Zea mays LOC100274307 (4-coumarate--CoA ligase-like 5) [B4G058]

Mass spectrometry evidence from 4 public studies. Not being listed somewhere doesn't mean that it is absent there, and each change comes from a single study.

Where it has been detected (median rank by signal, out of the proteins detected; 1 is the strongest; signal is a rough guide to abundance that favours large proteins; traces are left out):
- root; #1200 of 3700 (2 studies, 790 to 1500)
- root (Zea mays with Herbaspirillum seropedicae); #640 of 1000 (1 study)

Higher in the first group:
- RuBisCO-depleted leaf extracts of maize inbred B73 | drought (10 days) vs well-watered, in inbred B73 | 1.9× (n=3)